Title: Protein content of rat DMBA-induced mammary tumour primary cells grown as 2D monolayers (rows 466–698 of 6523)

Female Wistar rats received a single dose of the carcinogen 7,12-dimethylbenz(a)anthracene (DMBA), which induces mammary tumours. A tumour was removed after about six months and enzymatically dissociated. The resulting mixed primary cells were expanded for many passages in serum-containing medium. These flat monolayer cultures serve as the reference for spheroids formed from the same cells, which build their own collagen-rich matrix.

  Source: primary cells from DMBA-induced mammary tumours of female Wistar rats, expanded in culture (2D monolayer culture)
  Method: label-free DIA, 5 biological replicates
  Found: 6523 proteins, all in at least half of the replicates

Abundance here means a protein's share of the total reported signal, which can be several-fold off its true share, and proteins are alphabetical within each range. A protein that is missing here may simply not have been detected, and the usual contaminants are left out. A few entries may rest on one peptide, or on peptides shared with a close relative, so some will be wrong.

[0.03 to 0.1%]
  AABR07026797.1 (RRM domain-containing protein)
  Adrm1 (Proteasomal ubiquitin receptor ADRM1)
  Adss (Adenylosuccinate synthetase isozyme 2)
  Ahcy (Adenosylhomocysteinase)
  Anp32a (Acidic leucine-rich nuclear phosphoprotein 32 family member A)
  Anxa7 (Annexin)
  Ap3b1 (AP-3 complex subunit beta)
  Arf3/Arf1 (ADP-ribosylation factor 3)
  Arfgap1 (ADP-ribosylation factor GTPase-activating protein 1)
  Arl6ip5 (PRA1 family protein 3)
  Arsl (Arylsulfatase E)
  Atox1 (Copper transport protein ATOX1)
  Atp2a2 (Sarcoplasmic/endoplasmic reticulum calcium ATPase 2)
  Atp5f1c (ATP synthase F(1) complex subunit gamma, mitochondrial)
  Atp5f1e (ATP synthase F(1) complex subunit epsilon, mitochondrial)
  Basp1 (Brain acid soluble protein 1)
  Bcap31 (B-cell receptor-associated protein)
  Btf3 (Transcription factor BTF3)
  Capza2 (F-actin-capping protein subunit alpha-2)
  Capzb (F-actin-capping protein subunit beta)
  Cavin3 (Caveolae-associated protein 3)
  Clta (Clathrin light chain A)
  Cnn3 (Calponin-3)
  Comt (Catechol O-methyltransferase)
  Copa (Coatomer subunit alpha)
  Copb1 (Coatomer subunit beta)
  Copg1 (Coatomer subunit gamma-1)
  Cox5b (Cytochrome c oxidase subunit 5B, mitochondrial)
  Cse1l (Exportin-2)
  Ctbs (Di-N-acetylchitobiase)
  Ctps2 (CTP synthase 2)
  Dars1 (Aspartate--tRNA ligase, cytoplasmic)
  Dctn1 (Dynactin subunit 1)
  Dynll1/Dynll2 (Dynein light chain 1, cytoplasmic)
  Ebp (3-beta-hydroxysteroid-Delta(8),Delta(7)-isomerase)
  Eif1a (Eukaryotic translation initiation factor 1A)
  Eif2s3y/Eif2s3 (Eukaryotic translation initiation factor 2 subunit 3, Y-linked)
  ENSRNOG00000067246 (RRM domain-containing protein)
  ENSRNOG00000070329 (Perilipin)
  Erlec1 (Endoplasmic reticulum lectin)
  Fam20b (FAM20B, glycosaminoglycan xylosylkinase)
  G3bp1 (G3BP stress granule assembly factor 1)
  Gbp2 (Guanylate-binding protein 2)
  Gdi1 (Rab GDP dissociation inhibitor alpha)
  Got1 (Aspartate aminotransferase, cytoplasmic)
  Gstk1 (Glutathione S-transferase kappa 1)
  Gsto1 (Glutathione S-transferase omega-1)
  H1-1 (Histone H1.1)
  H2bc1 (Histone H2B type 1)
  Has1 (Hyaluronan synthase 1)
  Hnrnpd (Heterogeneous nuclear ribonucleoprotein D0)
  Hpcal1 (Hippocalcin-like protein 1)
  Hsd17b12 (Very-long-chain 3-oxoacyl-CoA reductase)
  Igf2r (Insulin-like growth factor 2 receptor)
  Kars1 (Lysine--tRNA ligase)
  Lpp (Lipoma-preferred partner homolog)
  Mapk1 (Mitogen-activated protein kinase 1)
  Mapk3 (Mitogen-activated protein kinase 3)
  Mepce (RNA methyltransferase)
  Mpc2 (Mitochondrial pyruvate carrier 2)
  Mrpl41 (Large ribosomal subunit protein mL41)
  Mthfd1 (C-1-tetrahydrofolate synthase, cytoplasmic)
  Ncl (Nucleolin)
  Nedd8 (Ubiquitin-like protein NEDD8)
  Nit1 (Deaminated glutathione amidase)
  Nqo1 (NAD(P)H dehydrogenase [quinone] 1)
  Nras/Hras (GTPase NRas)
  Nudc (Nuclear migration protein nudC)
  Ola1 (Obg-like ATPase 1)
  Ostc (Oligosaccharyltransferase complex subunit OSTC)
  Pa2g4 (Proliferation-associated protein 2G4)
  Pfkl (ATP-dependent 6-phosphofructokinase, liver type)
  Ppic (Peptidyl-prolyl cis-trans isomerase)
  Ppl (Periplakin)
  Ppp2r1a (Protein phosphatase 2 scaffold subunit A alpha)
  Ppp2r1b (Serine/threonine-protein phosphatase 2A 65 kDa regulatory subunit A beta isoform)
  Prkar1a (cAMP-dependent protein kinase type I-alpha regulatory subunit)
  Psma1 (Proteasome subunit alpha type-1)
  Psma2 (Proteasome subunit alpha type-2)
  Psma6 (Proteasome subunit alpha type-6)
  Psmb1 (Proteasome subunit beta type-1)
  Psmb2 (Proteasome subunit beta type-2)
  Psmb8 (Proteasome subunit beta type-8)
  Psmc2 (26S proteasome regulatory subunit 7)
  Psmd11 (26S proteasome non-ATPase regulatory subunit 11)
  Psmd8 (26S proteasome non-ATPase regulatory subunit 8)
  Ptbp1 (Polypyrimidine tract-binding protein 1)
  Ptgr1 (Prostaglandin reductase 1)
  Purb (Transcriptional regulator protein Pur-beta)
  Rab35 (Ras-related protein Rab-35)
  Rab8b/Rab8a (Ras-related protein Rab-8B)
  Ranbp1 (RAN binding protein 1)
  Rcc2 (Regulator of chromosome condensation 2)
  Rhoc (Ras homolog family member C)
  Rpl38 (Large ribosomal subunit protein eL38)
  Rpl39 (Large ribosomal subunit protein eL39)
  Rps10 (Small ribosomal subunit protein eS10)
  Rps16 (Small ribosomal subunit protein uS9)
  Rps27 (Small ribosomal subunit protein eS27)
  Rps6 (Small ribosomal subunit protein eS6)
  Rtn3 (Reticulon-3)
  Scfd1 (Sec1 family domain-containing protein 1)
  Sdha (Succinate dehydrogenase [ubiquinone] flavoprotein subunit, mitochondrial)
  Sec23a (Protein transport protein SEC23)
  Sec31a (Protein transport protein Sec31A)
  Sec62 (Translocation protein SEC62)
  Slc25a5 (ADP/ATP translocase 2)
  Slc25a5-ps9 (ADP/ATP translocase)
  Smurf1 (E3 ubiquitin-protein ligase)
  Sptbn2 (Spectrin beta chain, non-erythrocytic 2)
  Sri (Sorcin)
  Stat1 (Signal transducer and activator of transcription)
  Steap3 (Metalloreductase STEAP3)
  Tagln (Transgelin)
  Tap1 (Antigen peptide transporter 1)
  Tars1 (Threonine--tRNA ligase 1, cytoplasmic)
  Tm9sf3 (Transmembrane 9 superfamily member)
  Tmed10 (Transmembrane emp24 domain-containing protein 10)
  Tmpo (Lamina-associated polypeptide 2, isoform beta)
  Tpd52l2 (Tumor protein D54)
  Trappc3 (Trafficking protein particle complex subunit 3)
  Trim28 (Transcription intermediary factor 1-beta)
  Txndc5 (protein disulfide-isomerase)
  Uchl3 (Ubiquitin carboxyl-terminal hydrolase isozyme L3)
  Uqcrc1 (Cytochrome b-c1 complex subunit 1, mitochondrial)
  Vamp3 (Vesicle-associated membrane protein 3)
  Yap1 (Transcriptional coactivator YAP1)

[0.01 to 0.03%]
  Acp1 (Low molecular weight phosphotyrosine protein phosphatase)
  Actn1 (Alpha-actinin-1)
  Actr3 (Actin-related protein 3)
  Ahcyl1 (S-adenosylhomocysteine hydrolase-like protein 1)
  Ahsa1 (Activator of Hsp90 ATPase activity 1)
  Akr7a2 (Aflatoxin B1 aldehyde reductase member 2)
  Ap1b1/Ap2b1 (AP-1 complex subunit beta-1)
  Ap2m1 (AP-2 complex subunit mu)
  Arcn1 (Coatomer subunit delta)
  Arl8b (ADP-ribosylation factor-like protein 8B)
  Arpc3 (Actin-related protein 2/3 complex subunit 3)
  Arx/Drgx/Phox2a/… (Homeobox protein ARX)
  Asah1 (Acid ceramidase)
  Atp5if1 (ATPase inhibitor, mitochondrial)
  Atp5me (ATP synthase F(0) complex subunit e, mitochondrial)
  C1qbp (Complement component 1 Q subcomponent-binding protein, mitochondrial)
  Capn2 (Calpain-2 catalytic subunit)
  Capza1 (F-actin-capping protein subunit alpha-1)
  Ccdc43 (Coiled-coil domain-containing protein 43)
  Cd81 (CD81 antigen)
  Cfl2 (Cofilin 2)
  Chchd2l3 (Zinc finger, BED-type containing 5)
  Cnbp (CCHC-type zinc finger nucleic acid binding protein)
  Cox5a (Cytochrome c oxidase subunit 5A, mitochondrial)
  Cox6c2 (Cytochrome c oxidase subunit 6C-2)
  Cyb5b (Cytochrome b5 type B)
  Dcn (Decorin)
  Ddx5 (Probable ATP-dependent RNA helicase DDX5)
  Dlat (Dihydrolipoyllysine-residue acetyltransferase component of pyruvate dehydrogenase complex, mitochondrial)
  Dld (Dihydrolipoyl dehydrogenase, mitochondrial)
  Dlst (Dihydrolipoyllysine-residue succinyltransferase component of 2-oxoglutarate dehydrogenase complex, mitochondrial)
  Dpp7 (Dipeptidyl peptidase 2)
  Eea1 (Early endosome antigen 1)
  Eif4ebp1 (Eukaryotic translation initiation factor 4E-binding protein 1)
  Eif4g1 (Eukaryotic translation initiation factor 4 gamma, 1)
  Erp44 (Endoplasmic reticulum protein 44)
  Etf1 (Eukaryotic peptide chain release factor subunit 1)
  Etfb (Electron transfer flavoprotein subunit beta)
  Fh (Fumarate hydratase, mitochondrial)
  Fis1 (Mitochondrial fission 1 protein)
  Fubp1 (Far upstream element-binding protein 1)
  Glrx3 (Glutaredoxin-3)
  Glul (Glutamine synthetase)
  Gna13 (Guanine nucleotide-binding protein subunit alpha-13)
  Hnrnph2 (Heterogeneous nuclear ribonucleoprotein H2)
  Ide (Insulin-degrading enzyme)
  Idh1 (Isocitrate dehydrogenase [NADP] cytoplasmic)
  Impa1 (Inositol monophosphatase 1)
  Impdh2 (Inosine-5'-monophosphate dehydrogenase 2)
  Itgb1 (Integrin beta-1)
  Itpa (Inosine triphosphate pyrophosphatase)
  Lamb1 (Laminin subunit beta 1)
  LOC687679 (Small nuclear ribonucleoprotein G)
  Lrp1 (Prolow-density lipoprotein receptor-related protein 1)
  Lta4h (Leukotriene A-4 hydrolase)
  Lum (Lumican)
  Manf (Mesencephalic astrocyte-derived neurotrophic factor)
  Mbnl1 (Muscleblind-like splicing regulator 1)
  Mrc2 (C-type mannose receptor 2)
  Mt-co2 (Cytochrome c oxidase subunit 2)
  Ndufa4l2 (NDUFA4, mitochondrial complex associated like 2)
  Nenf (Neudesin)
  Nexn (Nexilin)
  Npepps (Aminopeptidase)
  Ogdh (2-oxoglutarate dehydrogenase complex component E1)
  Ppp1cb (Serine/threonine-protein phosphatase PP1-beta catalytic subunit)
  Praf2 (PRA1 family protein)
  Prrc1 (Protein PRRC1)
  Psat1 (Phosphoserine aminotransferase)
  Psmb6 (Proteasome subunit beta type-6)
  Psmb7 (Proteasome subunit beta type-7)
  Psmc3 (26S proteasome regulatory subunit 6A)
  Psmc5 (26S proteasome regulatory subunit 8)
  Psmd5 (26S proteasome non-ATPase regulatory subunit 5)
  Psmd7 (Proteasome 26S subunit, non-ATPase 7)
  Pycr2 (Pyrroline-5-carboxylate reductase 2)
  Pycr3 (Pyrroline-5-carboxylate reductase 3)
  Rab6a (Ras-related protein Rab-6A)
  Rap1a (Ras-related protein Rap-1A)
  Rbm3 (RNA-binding protein 3)
  Rcn2 (Reticulocalbin-2)
  Rps29 (Small ribosomal subunit protein uS14)
  Ruvbl1 (RuvB-like 1)
  Ruvbl2 (RuvB-like helicase)
  Sar1b (Small COPII coat GTPase SAR1B)
  Sec61a1 (Protein transport protein Sec61 subunit alpha isoform 1)
  Serbp1 (SERPINE1 mRNA-binding protein 1)
  Sgta (Small glutamine-rich tetratricopeptide repeat-containing protein alpha)
  Snrpepl2 (Small nuclear ribonucleoprotein E)
  Snx3 (Sorting nexin-3)
  Sqor (Sulfide quinone oxidoreductase)
  Srm (Spermidine synthase)
  Srp68 (Signal recognition particle subunit SRP68)
  Srpra (SRP receptor subunit alpha)
  Suclg1 (Succinate--CoA ligase [ADP/GDP-forming] subunit alpha, mitochondrial)
  Tap2 (Antigen peptide transporter 2)
  Tecr (Very-long-chain enoyl-CoA reductase)
  Timm13 (Mitochondrial import inner membrane translocase subunit Tim13)
  Tm9sf2 (Transmembrane 9 superfamily member 2)
  Tmed7 (Transmembrane emp24 domain-containing protein 7)
  Tsn (Translin)
  Tufm (Elongation factor Tu, mitochondrial)
  Uap1l1 (UDP-N-acetylglucosamine pyrophosphorylase 1 like 1)
  Ube2i (SUMO-conjugating enzyme UBC9)
  Uggt1 (UDP-glucose:glycoprotein glucosyltransferase 1)
  Vta1 (Vesicle trafficking 1)